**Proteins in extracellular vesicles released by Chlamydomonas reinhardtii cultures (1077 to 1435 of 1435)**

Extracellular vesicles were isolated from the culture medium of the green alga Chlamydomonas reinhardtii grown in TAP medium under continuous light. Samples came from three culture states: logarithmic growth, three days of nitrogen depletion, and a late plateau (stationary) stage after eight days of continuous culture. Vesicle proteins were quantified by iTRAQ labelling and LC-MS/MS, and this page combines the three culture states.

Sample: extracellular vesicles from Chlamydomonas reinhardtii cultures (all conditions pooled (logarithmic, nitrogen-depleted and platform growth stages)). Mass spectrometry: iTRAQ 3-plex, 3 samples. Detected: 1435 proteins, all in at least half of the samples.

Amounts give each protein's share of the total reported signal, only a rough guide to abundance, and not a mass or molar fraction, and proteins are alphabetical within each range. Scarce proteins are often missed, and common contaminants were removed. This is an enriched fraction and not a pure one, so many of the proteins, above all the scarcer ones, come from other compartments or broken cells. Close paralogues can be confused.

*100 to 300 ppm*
- ASA1 Mitochondrial F1F0 ATP synthase associated 60.6 kDa protein
- CHLRE_01g002824v5 C-type lectin domain-containing protein
- CHLRE_02g143350v5 Phosphodiesterase
- CHLRE_03g158750v5 RNA helicase
- CHLRE_03g182450v5 5,10-methylenetetrahydrofolate dehydrogenase
- CHLRE_03g196850v5 U3 small nucleolar RNA-associated protein 15 C-terminal domain-containing protein
- CHLRE_06g254100v5 Pherophorin domain-containing protein
- CHLRE_06g274700v5 Ubiquitin thioesterase OTU
- CHLRE_06g278172v5 R-SNARE protein, VAMP71-family
- CHLRE_06g300700v5 NAD(P)-binding domain-containing protein
- CHLRE_09g386732v5 Uncharacterized protein
- CHLRE_09g393136v5 ENTH domain-containing protein
- CHLRE_10g437950v5 alpha-mannosidase
- CHLRE_10g443050v5 procollagen-proline 4-dioxygenase
- CHLRE_10g458900v5 SRCR domain-containing protein
- CHLRE_12g555450v5 Inositol polyphosphate multikinase
- CHLRE_12g556600v5 NADP-dependent glyceraldehyde-3-phosphate dehydrogenase
- CHLRE_13g566000v5 Formate--tetrahydrofolate ligase
- CHLRE_13g586200v5 Uncharacterized protein
- CHLRE_14g611850v5 Transmembrane 9 superfamily member
- CHLRE_16g690095v5 EGF-like domain-containing protein
- CHLRE_17g708450v5 Peptidase M11 gametolysin domain-containing protein
- DEG9 DegP-type protease
- FAP252 Flagellar associated protein
- HDS1 1-hydroxy-2-methyl-2-(E)-butenyl 4-diphosphate synthase
- lhcb5 Chlorophyll a-b binding protein, chloroplastic
- NUOB14 NADH:ubiquinone oxidoreductase B14 subunit
- PRPL19 Plastid ribosomal protein L19
- ZMP1 Zinc-metallopeptidase-like protein

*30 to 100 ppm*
- ALK3 Aurora-like kinase
- AP2M2 Mu2-Adaptin
- apx1 Ascorbate peroxidase
- CEP5 Cysteine endopeptidase
- CHLRE_01g001100v5 Uncharacterized protein
- CHLRE_01g003524v5 Calmodulin
- CHLRE_01g011500v5 MPN domain-containing protein
- CHLRE_01g012350v5 Uncharacterized protein
- CHLRE_01g014050v5 C3H1-type domain-containing protein
- CHLRE_01g015600v5 TOG domain-containing protein
- CHLRE_01g016514v5 Dihydrolipoyl dehydrogenase
- CHLRE_01g020800v5 Uncharacterized protein
- CHLRE_01g021600v5 RNA helicase
- CHLRE_01g024150v5 Uncharacterized protein
- CHLRE_01g026600v5 Uncharacterized protein
- CHLRE_01g029900v5 ABC transporter domain-containing protein
- CHLRE_01g030500v5 Guanylate cyclase domain-containing protein
- CHLRE_01g038650v5 RRM domain-containing protein
- CHLRE_01g044650v5 SMP-LTD domain-containing protein
- CHLRE_01g048150v5 TNase-like domain-containing protein
- CHLRE_01g051950v5 Peptidase A1 domain-containing protein
- CHLRE_02g074950v5 PhoD-like phosphatase domain-containing protein
- CHLRE_02g080150v5 Flagellar associated protein
- CHLRE_02g081700v5 Pherophorin domain-containing protein
- CHLRE_02g083600v5 Obg-like ATPase 1
- CHLRE_02g084450v5 Fe2OG dioxygenase domain-containing protein
- CHLRE_02g084650v5 Importin N-terminal domain-containing protein
- CHLRE_02g085850v5 Sulfatase N-terminal domain-containing protein
- CHLRE_02g087600v5 Uncharacterized protein
- CHLRE_02g087950v5 methionine--tRNA ligase
- CHLRE_02g097050v5 Glycosyltransferase family 92 protein
- CHLRE_02g104800v5 Core Histone H2A/H2B/H3 domain-containing protein
- CHLRE_02g107550v5 Uncharacterized protein
- CHLRE_02g109100v5 Phosphodiesterase
- CHLRE_02g112200v5 Ion transport domain-containing protein
- CHLRE_02g117200v5 Glycoside hydrolase family 42 N-terminal domain-containing protein
- CHLRE_02g118650v5 Uncharacterized protein
- CHLRE_02g119700v5 Glycoside hydrolase family 42 N-terminal domain-containing protein
- CHLRE_02g142146v5 NmrA-like domain-containing protein
- CHLRE_02g143900v5 GDSL esterase/lipase
- CHLRE_03g144484v5 Uncharacterized protein
- CHLRE_03g144847v5 Pyruvate kinase
- CHLRE_03g145107v5 Kinesin-like protein
- CHLRE_03g145647v5 Uncharacterized protein
- CHLRE_03g145727v5 tyrosine--tRNA ligase
- CHLRE_03g145827v5 Peptidase S8/S53 domain-containing protein
- CHLRE_03g146867v5 Heterokaryon incompatibility domain-containing protein
- CHLRE_03g150900v5 Uncharacterized protein
- CHLRE_03g156850v5 Guanylate cyclase domain-containing protein
- CHLRE_03g1611501v5 Pherophorin domain-containing protein
- CHLRE_03g1611502v5 Pherophorin domain-containing protein
- CHLRE_03g162000v5 Phosphate/phosphoenolpyruvate translocator protein
- CHLRE_03g184700v5 Metacaspase type II
- CHLRE_03g187250v5 DoxX family protein
- CHLRE_03g190500v5 Glucosidase II subunit alpha
- CHLRE_03g197000v5 Ribosome production factor 2 homolog
- CHLRE_03g199759v5 Oxysterol binding protein
- CHLRE_03g200250v5 Uncharacterized protein
- CHLRE_03g201300v5 DOMON domain-containing protein
- CHLRE_03g204601v5 Adenosine kinase
- CHLRE_03g205750v5 C-CAP/cofactor C-like domain-containing protein
- CHLRE_03g208050v5 3-hydroxyacyl-[acyl-carrier-protein] dehydratase
- CHLRE_03g212305v5 Uncharacterized protein
- CHLRE_04g217933v5 Uncharacterized protein
- CHLRE_04g219700v5 Bardet-Biedl syndrome 9
- CHLRE_04g222000v5 Nephrocystin 3-like N-terminal domain-containing protein
- CHLRE_04g224500v5 ABC transporter domain-containing protein
- CHLRE_05g232150v5 Glutamate dehydrogenase
- CHLRE_05g233305v5 Uncharacterized protein
- CHLRE_05g234050v5 Uncharacterized protein
- CHLRE_05g234639v5 T-complex protein 1 subunit delta
- CHLRE_05g237450v5 Sigma 54 modulation/S30EA ribosomal protein C-terminal domain-containing protein
- CHLRE_05g239500v5 Uncharacterized protein
- CHLRE_05g244400v5 Nucleotide-diphospho-sugar transferase domain-containing protein
- CHLRE_05g245352v5 Chitinase
- CHLRE_05g246377v5 Adenosine deaminase domain-containing protein
- CHLRE_06g259800v5 MI domain-containing protein
- CHLRE_06g273700v5 Photosystem II stability/assembly factor
- CHLRE_06g278211v5 Uncharacterized protein
- CHLRE_06g302600v5 VHS domain-containing protein
- CHLRE_06g306850v5 RNA helicase
- CHLRE_07g313900v5 Uncharacterized protein
- CHLRE_07g314550v5 tRNA (guanine-N(7)-)-methyltransferase
- CHLRE_07g318450v5 Protein transport protein Sec61 subunit beta
- CHLRE_07g325724v5 Tyrosine specific protein phosphatases domain-containing protein
- CHLRE_07g325734v5 Nucleoside diphosphate kinase
- CHLRE_07g325736v5 Plastid lipid-associated protein/fibrillin conserved domain-containing protein
- CHLRE_07g332450v5 Thiamine pyrimidine synthase
- CHLRE_07g338451v5 Fructose-1,6-bisphosphatase
- CHLRE_07g350500v5 valine--tRNA ligase
- CHLRE_08g359600v5 Uncharacterized protein
- CHLRE_08g360600v5 ERD4-related membrane protein
- CHLRE_08g363874v5 Alpha-glucan water dikinase phosphohistidine-like domain-containing protein
- CHLRE_08g370650v5 Glucosamine/galactosamine-6-phosphate isomerase domain-containing protein
- CHLRE_08g372800v5 Splicing factor 3B subunit 3
- CHLRE_08g374800v5 tRNA (guanine-N(7)-)-methyltransferase non-catalytic subunit
- CHLRE_08g378850v5 ribose-phosphate diphosphokinase
- CHLRE_08g382800v5 Uncharacterized protein
- CHLRE_08g384864v5 SH3 domain-containing protein
- CHLRE_08g384900v5 Protein kinase domain-containing protein
- CHLRE_09g386756v5 Methyltransferase FkbM domain-containing protein
- CHLRE_09g386986v5 Uncharacterized protein
- CHLRE_09g387060v5 Major facilitator superfamily (MFS) profile domain-containing protein
- CHLRE_09g388801v5 Flagellar associated protein
- CHLRE_09g394917v5 Uncharacterized protein
- CHLRE_09g396252v5 glutathione-disulfide reductase
- CHLRE_09g400478v5 1-phosphatidylinositol-4-phosphate 5-kinase
- CHLRE_09g400923v5 Uncharacterized protein
- CHLRE_09g401886v5 Cytochrome c peroxidase, mitochondrial
- CHLRE_09g408800v5 Uncharacterized protein
- CHLRE_09g411751v5 Uncharacterized protein
- CHLRE_09g413900v5 Glycosyl transferase CAP10 domain-containing protein
- CHLRE_09g415800v5 MI domain-containing protein
- CHLRE_09g417200v5 Uncharacterized protein
- CHLRE_10g420500v5 Ion transport domain-containing protein
- CHLRE_10g421600v5 threonine--tRNA ligase
- CHLRE_10g427300v5 Uncharacterized protein
- CHLRE_10g428650v5 Uncharacterized protein
- CHLRE_10g428750v5 S1 motif domain-containing protein
- CHLRE_10g428950v5 DJ-1/PfpI domain-containing protein
- CHLRE_10g429100v5 proline--tRNA ligase
- CHLRE_10g430501v5 PB1 domain-containing protein
- CHLRE_10g436550v5 Uncharacterized protein
- CHLRE_10g438700v5 Small-subunit processome Utp12 domain-containing protein
- CHLRE_10g439900v5 Uncharacterized protein
- CHLRE_10g443350v5 Uncharacterized protein
- CHLRE_10g445050v5 RCK C-terminal domain-containing protein
- CHLRE_10g446700v5 S-acyltransferase
- CHLRE_10g451600v5 C-type lectin domain-containing protein
- CHLRE_10g453100v5 LMBR1-like membrane protein
- CHLRE_10g459600v5 CCAAT-binding factor domain-containing protein
- CHLRE_10g461000v5 Uncharacterized protein
- CHLRE_10g462350v5 Protein kinase domain-containing protein
- CHLRE_11g467617v5 Uncharacterized protein
- CHLRE_11g476250v5 RING-type E3 ubiquitin transferase
- CHLRE_11g476550v5 Enoyl reductase (ER) domain-containing protein
- CHLRE_11g478800v5 Uncharacterized protein
- CHLRE_11g481500v5 Uncharacterized protein
- CHLRE_12g486800v5 Uncharacterized protein
- CHLRE_12g487950v5 EGF-like domain-containing protein
- CHLRE_12g490600v5 Uncharacterized protein
- CHLRE_12g491952v5 WSC domain-containing protein
- CHLRE_12g493750v5 Nucleotide-diphospho-sugar transferase domain-containing protein
- CHLRE_12g494100v5 Uncharacterized protein
- CHLRE_12g494800v5 Uncharacterized protein
- CHLRE_12g501050v5 Aldehyde dehydrogenase domain-containing protein
- CHLRE_12g513150v5 DEK-C domain-containing protein
- CHLRE_12g513400v5 glucan endo-1,3-beta-D-glucosidase
- CHLRE_12g513500v5 Uncharacterized protein
- CHLRE_12g519450v5 Glycolipid transfer protein domain-containing protein
- CHLRE_12g523300v5 Dolichyl-diphosphooligosaccharide--protein glycosyltransferase subunit 1
- CHLRE_12g525150v5 Uncharacterized protein
- CHLRE_12g529600v5 DNA-directed RNA polymerase subunit
- CHLRE_12g532050v5 Uncharacterized protein
- CHLRE_12g537100v5 valine--tRNA ligase
- CHLRE_12g538500v5 Small-subunit processome Utp12 domain-containing protein
- CHLRE_12g538950v5 DC-UbP/UBTD2 N-terminal domain-containing protein
- CHLRE_12g539650v5 Polycystin cation channel PKD1/PKD2 domain-containing protein
- CHLRE_12g541600v5 Ysc84 actin-binding domain-containing protein
- CHLRE_12g548900v5 Uncharacterized protein
- CHLRE_12g552100v5 Uncharacterized protein
- CHLRE_12g554750v5 Ubiquitin-like domain-containing protein
- CHLRE_12g558600v5 Uncharacterized protein
- CHLRE_12g559450v5 C2 domain-containing protein
- CHLRE_13g563700v5 Nephrocystin 3-like N-terminal domain-containing protein
- CHLRE_13g565450v5 Adenylosuccinate lyase
- CHLRE_13g581650v5 Uncharacterized protein
- CHLRE_13g583300v5 Uncharacterized protein
- CHLRE_13g591400v5 pantothenate kinase
- CHLRE_13g602400v5 Kinesin-like protein KIN-8B
- CHLRE_13g602850v5 RRM domain-containing protein
- CHLRE_13g603900v5 phenylalanine--tRNA ligase
- CHLRE_14g613800v5 Uncharacterized protein
- CHLRE_14g615950v5 Elongation factor EF-3
- CHLRE_14g626200v5 procollagen-proline 4-dioxygenase
- CHLRE_14g632775v5 PCI domain-containing protein
- CHLRE_14g632950v5 CCR4-NOT transcription complex subunit 1
- CHLRE_15g635600v5 NAC-A/B domain-containing protein
- CHLRE_15g640250v5 60S ribosomal export protein NMD3
- CHLRE_15g641800v5 Ras-related protein Rab-1
- CHLRE_16g649150v5 RING-type domain-containing protein
- CHLRE_16g649350v5 Uncharacterized protein
- CHLRE_16g651750v5 isoleucine--tRNA ligase
- CHLRE_16g654700v5 Pherophorin domain-containing protein
- CHLRE_16g657250v5 Glyoxal or galactose oxidase
- CHLRE_16g659150v5 RRM domain-containing protein
- CHLRE_16g660900v5 Kinesin motor domain-containing protein
- CHLRE_16g665850v5 Uncharacterized protein
- CHLRE_16g666500v5 Uncharacterized protein
- CHLRE_16g669000v5 Uncharacterized protein
- CHLRE_16g674250v5 RRM domain-containing protein
- CHLRE_16g674950v5 Amine oxidase domain-containing protein
- CHLRE_16g678213v5 Palmitoyl-protein thioesterase 1
- CHLRE_16g679550v5 Serpin domain-containing protein
- CHLRE_16g681850v5 Uridine kinase
- CHLRE_16g684715v5 Dicer-like protein
- CHLRE_16g685400v5 Uncharacterized protein
- CHLRE_16g687742v5 FAS1 domain-containing protein
- CHLRE_16g695500v5 Molybdate-anion transporter
- CHLRE_17g697650v5 Prolyl endopeptidase
- CHLRE_17g699800v5 Pherophorin domain-containing protein
- CHLRE_17g708800v5 Glutathione synthetase
- CHLRE_17g710100v5 Ribosome biogenesis protein WDR12 homolog
- CHLRE_17g712100v5 monodehydroascorbate reductase (NADH)
- CHLRE_17g712300v5 Uncharacterized protein
- CHLRE_17g717100v5 Protein kinase domain-containing protein
- CHLRE_17g718650v5 Uncharacterized protein
- CHLRE_17g723450v5 NACHT domain-containing protein
- CHLRE_17g728100v5 Peptidase M20 dimerisation domain-containing protein
- CHLRE_17g728450v5 Uncharacterized protein
- CHLRE_17g729450v5 Chloride channel protein
- CHLRE_17g731850v5 2,4-dienoyl-CoA reductase [(3E)-enoyl-CoA-producing]
- CHLRE_17g732300v5 Galactokinase
- CHLRE_17g734548v5 pyruvate, phosphate dikinase
- CHLRE_17g734900v5 Carboxypeptidase
- CHLRE_17g737050v5 Rab-GAP TBC domain-containing protein
- CHLRE_17g737400v5 WSC domain-containing protein
- CHLRE_19g750547v5 NADH:ubiquinone reductase (non-electrogenic)
- CHLRE_19g751197v5 Uncharacterized protein
- CHLRE_26g756797v5 Proteasome subunit beta
- CHLRE_43g760497v5 Clp R domain-containing protein
- cnapl Chloroplast nucleosome assembly protein-like
- COPD1 Coatomer subunit delta
- COX90 Cytochrome c oxidase subunit
- CPL8 CREG-like beta-barrel domain-containing protein
- CPLD48 DUF1499 domain-containing protein
- cpn60C Mitochondrial chaperonin 60
- CYC Mitochondrial cytochrome c
- DIC5 FAP133
- EIF4E Eukaryotic initiation factor
- EIF5Bbp eIF5Bbm
- EIF6A Eukaryotic translation initiation factor 6
- EZY22 NAD-dependent epimerase/dehydratase
- FAP174 Flagellar associated protein 174
- FAP294 Flagellar associated protein
- FUM1 Fumarate hydratase
- GSA Glutamate-1-semialdehyde aminotransferase
- HSP90C Heat shock protein 90C
- Lhca Chlorophyll a-b binding protein, chloroplastic
- Lhca1 Chlorophyll a-b binding protein, chloroplastic
- LhcI-5 Chlorophyll a-b binding protein, chloroplastic
- LSD1 Zinc-finger protein Lsd1
- MSD2 Superoxide dismutase
- mtA4 Uncharacterized protein mtA4
- NDA7 Type-II NADH dehydrogenase
- NPSN1 Qb-SNARE protein, NPSN-family
- NRX1 Nucleoredoxin 1
- NUOB10 Putative NADH:ubiquinone oxidoreductase 17.8 kDa subunit
- PBGD1 Porphobilinogen deaminase
- PCR1 Pyrroline-5-carboxylate reductase
- PHO1 Alkaline phosphatase
- POA5 Proteasome subunit alpha type
- PP2A2 Serine/threonine protein phosphatase 2A regulatory subunit
- Ppx1 Protoporphyrinogen oxidase
- psaC Photosystem I iron-sulfur center
- PSBP6 Lumen targeted protein
- RABL2A Small rab-related GTPase
- RNJ1 Chloroplast RNase J variant 1
- rpl16 Large ribosomal subunit protein uL16c
- RPN6 26S proteasome regulatory subunit
- RPN9 26S proteasome regulatory subunit
- RPT4 26S proteasome regulatory subunit
- SEC61A SEC61-alpha subunit of ER-translocon
- SM Putative sphingomylinase
- SUI1A Translation initiation protein
- SYP4 Qa-SNARE protein, Tlg2/Syntaxin16-family
- TLP1 Tubby-like protein
- UGP1 UTP--glucose-1-phosphate uridylyltransferase
- VIPP1 Chloroplast vesicle-inducing protein in plastids 1
- VPS25 Subunit of ESCRT-II complex

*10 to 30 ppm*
- ACP2 Acyl carrier protein
- AGK1 Acetylglutamate kinase-like protein
- CGLD19 Nucleotide-diphospho-sugar transferase domain-containing protein
- CHLRE_01g002550v5 Protein kinase domain-containing protein
- CHLRE_01g024950v5 Uncharacterized protein
- CHLRE_01g029650v5 Vacuolar protein sorting-associated protein 35
- CHLRE_01g049826v5 Pherophorin domain-containing protein
- CHLRE_01g050950v5 Geranylgeranyl reductase
- CHLRE_01g061077v5 Uncharacterized protein
- CHLRE_02g079450v5 Uncharacterized protein
- CHLRE_02g098250v5 DUF2470 domain-containing protein
- CHLRE_02g103350v5 Amidase domain-containing protein
- CHLRE_02g107300v5 4-hydroxy-tetrahydrodipicolinate synthase
- CHLRE_03g156250v5 Ysc84 actin-binding domain-containing protein
- CHLRE_03g175351v5 LysM domain-containing protein
- CHLRE_04g223650v5 HYR domain-containing protein
- CHLRE_05g241950v5 Voltage-dependent anion-selective channel protein
- CHLRE_05g244350v5 Uncharacterized protein
- CHLRE_06g254917v5 Minus agglutinin
- CHLRE_06g259600v5 Uncharacterized protein
- CHLRE_06g282200v5 Uncharacterized protein
- CHLRE_06g289000v5 Uncharacterized protein
- CHLRE_07g318750v5 Phosphoribosylformylglycinamidine cyclo-ligase
- CHLRE_07g322176v5 DNA-directed RNA polymerase subunit beta
- CHLRE_07g326950v5 tRNA-binding domain-containing protein
- CHLRE_07g348550v5 Fungal lipase-type domain-containing protein
- CHLRE_10g436100v5 Protein kinase domain-containing protein
- CHLRE_10g452450v5 Uncharacterized protein
- CHLRE_11g467550v5 Dihydroorotase, mitochondrial
- CHLRE_12g503550v5 2-C-methyl-D-erythritol 2,4-cyclodiphosphate synthase
- CHLRE_12g503650v5 Methyltransferase type 11 domain-containing protein
- CHLRE_12g508050v5 ARID domain-containing protein
- CHLRE_12g529500v5 Putative rRNA methyltransferase
- CHLRE_12g529950v5 MI domain-containing protein
- CHLRE_14g613652v5 Uncharacterized protein
- CHLRE_16g668850v5 Uncharacterized protein
- CHLRE_16g672050v5 NAD(P)-binding domain-containing protein
- CHLRE_16g676200v5 GB1/RHD3-type G domain-containing protein
- CHLRE_17g704850v5 adenine phosphoribosyltransferase
- CHLRE_17g709850v5 Probable acetate kinase
- CHLRE_17g721850v5 Alpha-type protein kinase domain-containing protein
- COX4 Mitochondrial cytochrome c oxidase subunit 4, 13 kD
- FAP287 Flagellar associated protein
- LhcI-3 Chlorophyll a-b binding protein, chloroplastic
- MITC1 Mitochondrial carrier protein
- SKP1 E3 ubiquitin ligase
- TOC75 75 kDa chloroplast membrane translocon
- XPO1 Exportin

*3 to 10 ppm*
- CHLRE_02g093750v5 Thioredoxin domain-containing protein
- CHLRE_03g145967v5 tRNA-binding domain-containing protein
- CHLRE_03g165900v5 Phosphoglycerate mutase-like protein
- CHLRE_03g175750v5 JmjC domain-containing protein
- CHLRE_03g213537v5 Nascent polypeptide-associated complex subunit beta
- CHLRE_04g217949v5 EF-hand domain-containing protein
- CHLRE_09g414050v5 RuvB-like helicase
- CHLRE_10g431150v5 Centrosomal protein of 104 kDa
- CHLRE_13g592000v5 Protein kinase domain-containing protein
- CHLRE_16g677765v5 Alpha-2-macroglobulin domain-containing protein
- GAS30 Hydroxyproline-rich glycoprotein, stress-induced

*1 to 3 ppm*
- CHLRE_06g278234v5 WW domain-containing protein